Mus musculus Immunoglobulin kappa variable 4-57-1 (Igkv4-57-1)

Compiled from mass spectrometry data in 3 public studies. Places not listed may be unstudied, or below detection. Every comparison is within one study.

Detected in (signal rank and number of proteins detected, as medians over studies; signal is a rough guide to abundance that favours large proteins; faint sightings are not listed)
* colon  no. 2900 of 7500 (1 study)
* cerebrospinal fluid  no. 1900 of 2800 (1 study)
* kidney glomerulus  no. 5600 of 8800 (1 study)